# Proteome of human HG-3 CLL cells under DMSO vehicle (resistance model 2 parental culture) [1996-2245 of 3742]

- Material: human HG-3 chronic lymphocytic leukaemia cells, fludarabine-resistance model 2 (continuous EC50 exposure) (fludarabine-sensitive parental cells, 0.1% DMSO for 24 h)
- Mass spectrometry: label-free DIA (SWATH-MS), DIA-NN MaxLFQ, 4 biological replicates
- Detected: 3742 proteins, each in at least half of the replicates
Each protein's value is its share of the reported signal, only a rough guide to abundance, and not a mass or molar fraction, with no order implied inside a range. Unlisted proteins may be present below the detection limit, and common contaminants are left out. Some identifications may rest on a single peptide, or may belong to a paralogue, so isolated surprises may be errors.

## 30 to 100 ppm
- ABI1 – Abl interactor 1 [Q8IZP0]
- ACAD8 – Isobutyryl-CoA dehydrogenase, mitochondrial [Q9UKU7]
- ACAD9 – Complex I assembly factor ACAD9, mitochondrial [Q9H845]
- ACADS – Short-chain specific acyl-CoA dehydrogenase, mitochondrial [P16219]
- ACOT8 – Acyl-coenzyme A thioesterase 8 [O14734]
- ADA – Adenosine deaminase [P00813]
- ADNP – Activity-dependent neuroprotector homeobox protein [Q9H2P0]
- AFG2A – ATPase family gene 2 protein homolog A [Q8NB90]
- ALDH5A1 – Succinate-semialdehyde dehydrogenase, mitochondrial [P51649]
- ANKRD44 – Serine/threonine-protein phosphatase 6 regulatory ankyrin repeat subunit B [Q8N8A2]
- AP1G2 – AP-1 complex subunit gamma-like 2 [O75843]
- AP2A2 – AP-2 complex subunit alpha-2 [O94973]
- ARHGAP30 – Rho GTPase-activating protein 30 [Q7Z6I6]
- ARMC1 – Armadillo repeat-containing protein 1 [Q9NVT9]
- ARPC3 – Actin-related protein 2/3 complex subunit 3 [O15145]
- ATAD1 – Outer mitochondrial transmembrane helix translocase [Q8NBU5]
- ATG7 – Ubiquitin-like modifier-activating enzyme ATG7 [O95352]
- ATL3 – Atlastin-3 [Q6DD88]
- ATOX1 – Copper transport protein ATOX1 [O00244]
- ATP2A3 – Sarcoplasmic/endoplasmic reticulum calcium ATPase 3 [Q93084]
- ATP6V0D1 – V-type proton ATPase subunit d 1 [P61421]
- BMP2K – BMP-2-inducible protein kinase [Q9NSY1]
- BRIX1 – Ribosome biogenesis protein BRX1 homolog [Q8TDN6]
- BRK1 – Protein BRICK1 [Q8WUW1]
- BUD31 – Protein BUD31 homolog [P41223]
- C11orf68 – UPF0696 protein C11orf68 [Q9H3H3]
- C19orf25 – UPF0449 protein C19orf25 [Q9UFG5]
- CBX3 – Chromobox protein homolog 3 [Q13185]
- CC2D1A – Coiled-coil and C2 domain-containing protein 1A [Q6P1N0]
- CCDC25 – Coiled-coil domain-containing protein 25 [Q86WR0]
- CCDC43 – Coiled-coil domain-containing protein 43 [Q96MW1]
- CCDC86 – Coiled-coil domain-containing protein 86 [Q9H6F5]
- CCS – Copper chaperone for superoxide dismutase [O14618]
- CD5 – T-cell surface glycoprotein CD5 [P06127]
- CD63 – CD63 antigen [P08962]
- CELF2 – CUGBP Elav-like family member 2 [O95319]
- CHAMP1 – Chromosome alignment-maintaining phosphoprotein 1 [Q96JM3]
- CNOT11 – CCR4-NOT transcription complex subunit 11 [Q9UKZ1]
- COIL – Coilin [P38432]
- COLGALT1 – Procollagen galactosyltransferase 1 [Q8NBJ5]
- COMMD3 – COMM domain-containing protein 3 [Q9UBI1]
- COMT – Catechol O-methyltransferase [P21964]
- COQ3 – Ubiquinone biosynthesis O-methyltransferase, mitochondrial [Q9NZJ6]
- CPSF2 – Cleavage and polyadenylation specificity factor subunit 2 [Q9P2I0]
- CTSB – Cathepsin B [P07858]
- CTTN – Src substrate cortactin [Q14247]
- CUL5 – Cullin-5 [Q93034]
- CWC27 – Spliceosome-associated protein CWC27 homolog [Q6UX04]
- CWF19L1 – CWF19-like protein 1 [Q69YN2]
- CYFIP1 – Cytoplasmic FMR1-interacting protein 1 [Q7L576]
- CYTH1 – Cytohesin-1 [Q15438]
- DARS2 – Aspartate--tRNA ligase, mitochondrial [Q6PI48]
- DCTN4 – Dynactin subunit 4 [Q9UJW0]
- DDB2 – DNA damage-binding protein 2 [Q92466]
- DDI2 – Protein DDI1 homolog 2 [Q5TDH0]
- DDX50 – ATP-dependent RNA helicase DDX50 [Q9BQ39]
- DHRS4 – Dehydrogenase/reductase SDR family member 4 [Q9BTZ2]
- DHX38 – Pre-mRNA-splicing factor ATP-dependent RNA helicase PRP16 [Q92620]
- DNAJC3 – DnaJ homolog subfamily C member 3 [Q13217]
- DNMT1 – DNA (cytosine-5)-methyltransferase 1 [P26358]
- DPM3 – Dolichol-phosphate mannosyltransferase subunit 3 [Q9P2X0]
- DYNC1LI2 – Cytoplasmic dynein 1 light intermediate chain 2 [O43237]
- E2F4 – Transcription factor E2F4 [Q16254]
- EDC3 – Enhancer of mRNA-decapping protein 3 [Q96F86]
- EIF4EBP1 – Eukaryotic translation initiation factor 4E-binding protein 1 [Q13541]
- EMC2 – ER membrane protein complex subunit 2 [Q15006]
- EML3 – Echinoderm microtubule-associated protein-like 3 [Q32P44]
- ERI1 – 3'-5' exoribonuclease 1 [Q8IV48]
- ERLIN2 – Erlin-2 [O94905]
- FAM50A – Protein FAM50A [Q14320]
- FAS – Tumor necrosis factor receptor superfamily member 6 [P25445]
- FASTKD5 – FAST kinase domain-containing protein 5, mitochondrial [Q7L8L6]
- FMR1 – Fragile X messenger ribonucleoprotein 1 [Q06787]
- FOXK2 – Forkhead box protein K2 [Q01167]
- FTSJ3 – pre-rRNA 2'-O-ribose RNA methyltransferase FTSJ3 [Q8IY81]
- GADD45GIP1 – Large ribosomal subunit protein mL64 [Q8TAE8]
- GCLM – Glutamate--cysteine ligase regulatory subunit [P48507]
- GEMIN5 – Gem-associated protein 5 [Q8TEQ6]
- GET4 – Golgi to ER traffic protein 4 homolog [Q7L5D6]
- GGH – Gamma-glutamyl hydrolase [Q92820]
- GMFG – Glia maturation factor gamma [O60234]
- GORASP2 – Golgi reassembly-stacking protein 2 [Q9H8Y8]
- GPX1 – Glutathione peroxidase 1 [P07203]
- GTF2A1 – Transcription initiation factor IIA subunit 1 [P52655]
- GTF2B – Transcription initiation factor IIB [Q00403]
- HAGH – Hydroxyacylglutathione hydrolase, mitochondrial [Q16775]
- HBS1L – HBS1-like protein [Q9Y450]
- HCCS – Holocytochrome c-type synthase [P53701]
- HDHD5 – Haloacid dehalogenase-like hydrolase domain-containing 5 [Q9BXW7]
- HMGCS1 – Hydroxymethylglutaryl-CoA synthase, cytoplasmic [Q01581]
- HNRNPDL – Heterogeneous nuclear ribonucleoprotein D-like [O14979]
- HP1BP3 – Heterochromatin protein 1-binding protein 3 [Q5SSJ5]
- IBA57 – Iron-sulfur cluster assembly factor IBA57, mitochondrial [Q5T440]
- IDH3G – Isocitrate dehydrogenase [NAD] subunit gamma, mitochondrial [P51553]
- IFT25 – Intraflagellar transport protein 25 homolog [Q9Y547]
- IKZF3 – Zinc finger protein Aiolos [Q9UKT9]
- IPO8 – Importin-8 [O15397]
- IRGQ – Immunity-related GTPase family Q protein [Q8WZA9]
- ISG15 – Ubiquitin-like protein ISG15 [P05161]
- ISOC1 – Isochorismatase domain-containing protein 1 [Q96CN7]
- ITGB2 – Integrin beta-2 [P05107]
- ITGB7 – Integrin beta-7 [P26010]
- KLC1 – Kinesin light chain 1 [Q07866]
- KPNA1 – Importin subunit alpha-5 [P52294]
- KTI12 – Protein KTI12 homolog [Q96EK9]
- KYNU – Kynureninase [Q16719]
- L2HGDH – L-2-hydroxyglutarate dehydrogenase, mitochondrial [Q9H9P8]
- LARP4B – La-related protein 4B [Q92615]
- LARS2 – Leucine--tRNA ligase, mitochondrial [Q15031]
- LCP2 – Lymphocyte cytosolic protein 2 [Q13094]
- LEMD3 – Inner nuclear membrane protein Man1 [Q9Y2U8]
- LIMA1 – LIM domain and actin-binding protein 1 [Q9UHB6]
- LIMS1 – LIM and senescent cell antigen-like-containing domain protein 1 [P48059]
- LSM4 – U6 snRNA-associated Sm-like protein LSm4 [Q9Y4Z0]
- LYPLA2 – Acyl-protein thioesterase 2 [O95372]
- MACROD1 – ADP-ribose glycohydrolase MACROD1 [Q9BQ69]
- MAP2K2 – Dual specificity mitogen-activated protein kinase kinase 2 [P36507]
- MAP4K4 – Mitogen-activated protein kinase kinase kinase kinase 4 [O95819]
- MBD2 – Methyl-CpG-binding domain protein 2 [Q9UBB5]
- MED1 – Mediator of RNA polymerase II transcription subunit 1 [Q15648]
- MESD – LRP chaperone MESD [Q14696]
- METTL26 – Methyltransferase-like 26 [Q96S19]
- MGAT2 – Alpha-1,6-mannosyl-glycoprotein 2-beta-N-acetylglucosaminyltransferase [Q10469]
- MIF – Macrophage migration inhibitory factor [P14174]
- MMUT – Methylmalonyl-CoA mutase, mitochondrial [P22033]
- MON2 – Protein MON2 homolog [Q7Z3U7]
- MOV10 – Helicase MOV-10 [Q9HCE1]
- MRM1 – rRNA methyltransferase 1, mitochondrial [Q6IN84]
- MRPL11 – Large ribosomal subunit protein uL11m [Q9Y3B7]
- MRPL16 – Large ribosomal subunit protein uL16m [Q9NX20]
- MRPS14 – Small ribosomal subunit protein uS14m [O60783]
- MRPS18B – Small ribosomal subunit protein mS40 [Q9Y676]
- MRRF – Ribosome-recycling factor, mitochondrial [Q96E11]
- MYO9B – Unconventional myosin-IXb [Q13459]
- NARS2 – Asparaginyl-tRNA synthetase [Q96I59]
- NDUFAF3 – NADH dehydrogenase [ubiquinone] 1 alpha subcomplex assembly factor 3 [Q9BU61]
- NDUFB7 – NADH dehydrogenase [ubiquinone] 1 beta subcomplex subunit 7 [P17568]
- NDUFS4 – NADH dehydrogenase [ubiquinone] iron-sulfur protein 4, mitochondrial [O43181]
- NECAP1 – Adaptin ear-binding coat-associated protein 1 [Q8NC96]
- NELFA – Negative elongation factor A [Q9H3P2]
- NIF3L1 – NIF3-like protein 1 [Q9GZT8]
- NMD3 – 60S ribosomal export protein NMD3 [Q96D46]
- NMI – N-myc-interactor [Q13287]
- NMT1 – Glycylpeptide N-tetradecanoyltransferase 1 [P30419]
- NOP14 – Nucleolar protein 14 [P78316]
- NUDCD3 – NudC domain-containing protein 3 [Q8IVD9]
- OPA3 – Optic atrophy 3 protein [Q9H6K4]
- OSGEP – tRNA N6-adenosine threonylcarbamoyltransferase [Q9NPF4]
- OTUD6B – Deubiquitinase OTUD6B [Q8N6M0]
- PAAF1 – Proteasomal ATPase-associated factor 1 [Q9BRP4]
- PAIP1 – Polyadenylate-binding protein-interacting protein 1 [Q9H074]
- PARP4 – Protein mono-ADP-ribosyltransferase PARP4 [Q9UKK3]
- PAXBP1 – PAX3- and PAX7-binding protein 1 [Q9Y5B6]
- PCYT2 – Ethanolamine-phosphate cytidylyltransferase [Q99447]
- PDHA1 – Pyruvate dehydrogenase E1 component subunit alpha, somatic form, mitochondrial [P08559]
- PGM3 – Phosphoacetylglucosamine mutase [O95394]
- PIGS – GPI-anchor transamidase component PIGS [Q96S52]
- PITHD1 – PITH domain-containing protein 1 [Q9GZP4]
- PLCG1 – 1-phosphatidylinositol 4,5-bisphosphate phosphodiesterase gamma-1 [P19174]
- PLEKHO2 – Pleckstrin homology domain-containing family O member 2 [Q8TD55]
- PLRG1 – Pleiotropic regulator 1 [O43660]
- POFUT1 – GDP-fucose protein O-fucosyltransferase 1 [Q9H488]
- POLR1A – DNA-directed RNA polymerase I subunit RPA1 [O95602]
- POLR2C – DNA-directed RNA polymerase II subunit RPB3 [P19387]
- POLR2I – DNA-directed RNA polymerase II subunit RPB9 [P36954]
- POLR3A – DNA-directed RNA polymerase III subunit RPC1 [O14802]
- PPP1R8 – Nuclear inhibitor of protein phosphatase 1 [Q12972]
- PPP1R9B – Neurabin-2 [Q96SB3]
- PPP2R1B – Serine/threonine-protein phosphatase 2A 65 kDa regulatory subunit A beta isoform [P30154]
- PPWD1 – Peptidylprolyl isomerase domain and WD repeat-containing protein 1 [Q96BP3]
- PRDX2 – Peroxiredoxin-2 [P32119]
- PRPSAP1 – Phosphoribosyl pyrophosphate synthase-associated protein 1 [Q14558]
- PRRC1 – Protein PRRC1 [Q96M27]
- PSD4 – PH and SEC7 domain-containing protein 4 [Q8NDX1]
- PURA – Transcriptional activator protein Pur-alpha [Q00577]
- PURB – Transcriptional regulator protein Pur-beta [Q96QR8]
- PYM1 – Partner of Y14 and mago [Q9BRP8]
- RAB4A – Ras-related protein Rab-4A [P20338]
- RABEP1 – Rab GTPase-binding effector protein 1 [Q15276]
- RBM15 – RNA-binding protein 15 [Q96T37]
- RCC1L – RCC1-like G exchanging factor-like protein [Q96I51]
- RFC3 – Replication factor C subunit 3 [P40938]
- RIOX1 – Ribosomal oxygenase 1 [Q9H6W3]
- RNF213 – E3 ubiquitin-protein ligase RNF213 [Q63HN8]
- ROCK1 – Rho-associated protein kinase 1 [Q13464]
- RPAP3 – RNA polymerase II-associated protein 3 [Q9H6T3]
- RPRD1B – Regulation of nuclear pre-mRNA domain-containing protein 1B [Q9NQG5]
- SAR1B – Small COPII coat GTPase SAR1B [Q9Y6B6]
- SASH3 – SAM and SH3 domain-containing protein 3 [O75995]
- SCAMP2 – Secretory carrier-associated membrane protein 2 [O15127]
- SCYL1 – N-terminal kinase-like protein [Q96KG9]
- SEPHS1 – Selenide, water dikinase 1 [P49903]
- SEPTIN8 – Septin-8 [Q92599]
- SF3B5 – Splicing factor 3B subunit 5 [Q9BWJ5]
- SH3GLB1 – Endophilin-B1 [Q9Y371]
- SKIC3 – Superkiller complex protein 3 [Q6PGP7]
- SLAMF6 – SLAM family member 6 [Q96DU3]
- SLC12A2 – Solute carrier family 12 member 2 [P55011]
- SLK – STE20-like serine/threonine-protein kinase [Q9H2G2]
- SMARCC2 – SWI/SNF complex subunit SMARCC2 [Q8TAQ2]
- SNAP29 – Synaptosomal-associated protein 29 [O95721]
- SNRPC – U1 small nuclear ribonucleoprotein C [P09234]
- SNTB2 – Beta-2-syntrophin [Q13425]
- SPART – Spartin [Q8N0X7]
- SRA1 – Steroid receptor RNA activator 1 [Q9HD15]
- STAG2 – Cohesin subunit SA-2 [Q8N3U4]
- STAMBP – STAM-binding protein [O95630]
- STAT3 – Signal transducer and activator of transcription 3 [P40763]
- STRN – Striatin [O43815]
- STUB1 – E3 ubiquitin-protein ligase CHIP [Q9UNE7]
- TAB1 – TGF-beta-activated kinase 1 and MAP3K7-binding protein 1 [Q15750]
- TACC3 – Transforming acidic coiled-coil-containing protein 3 [Q9Y6A5]
- TACO1 – Translational activator of cytochrome c oxidase 1 [Q9BSH4]
- TANK – TRAF family member-associated NF-kappa-B activator [Q92844]
- TBRG4 – FAST kinase domain-containing protein 4 [Q969Z0]
- THEMIS2 – Protein THEMIS2 [Q5TEJ8]
- THG1L – Probable tRNA(His) guanylyltransferase [Q9NWX6]
- THOC3 – THO complex subunit 3 [Q96J01]
- TMED9 – Transmembrane emp24 domain-containing protein 9 [Q9BVK6]
- TMX2 – Thioredoxin-related transmembrane protein 2 [Q9Y320]
- TOM1 – Target of Myb1 membrane trafficking protein [O60784]
- TRABD – TraB domain-containing protein [Q9H4I3]
- TRADD – Tumor necrosis factor receptor type 1-associated DEATH domain protein [Q15628]
- TRAPPC3 – Trafficking protein particle complex subunit 3 [O43617]
- TRAPPC5 – Trafficking protein particle complex subunit 5 [Q8IUR0]
- TRIM26 – Tripartite motif-containing protein 26 [Q12899]
- TRNT1 – CCA tRNA nucleotidyltransferase 1, mitochondrial [Q96Q11]
- TRRAP – Transformation/transcription domain-associated protein [Q9Y4A5]
- TRUB1 – Pseudouridylate synthase TRUB1 [Q8WWH5]
- TSG101 – Tumor susceptibility gene 101 protein [Q99816]
- TUBB2A – Tubulin beta-2A chain [Q13885]
- TUBGCP2 – Gamma-tubulin complex component 2 [Q9BSJ2]
- TXNL4A – Thioredoxin-like protein 4A [P83876]
- URB1 – Nucleolar pre-ribosomal-associated protein 1 [O60287]
- URB2 – Unhealthy ribosome biogenesis protein 2 homolog [Q14146]
- USP15 – Ubiquitin carboxyl-terminal hydrolase 15 [Q9Y4E8]
- USP48 – Ubiquitin carboxyl-terminal hydrolase 48 [Q86UV5]
- USP9X – Ubiquitin carboxyl-terminal hydrolase 9X [Q93008]
- UVRAG – UV radiation resistance-associated gene protein [Q9P2Y5]
- VAT1 – Synaptic vesicle membrane protein VAT-1 homolog [Q99536]
- VPS13C – Intermembrane lipid transfer protein VPS13C [Q709C8]
- VPS4B – Vacuolar protein sorting-associated protein 4B [O75351]
- WDR44 – WD repeat-containing protein 44 [Q5JSH3]
- WDR46 – WD repeat-containing protein 46 [O15213]
- WDR75 – WD repeat-containing protein 75 [Q8IWA0]
- WRNIP1 – ATPase WRNIP1 [Q96S55]
- XRCC1 – DNA repair protein XRCC1 [P18887]
- YLPM1 – YLP motif-containing protein 1 [P49750]
- YTHDF2 – YTH domain-containing family protein 2 [Q9Y5A9]
- ZNF326 – DBIRD complex subunit ZNF326 [Q5BKZ1]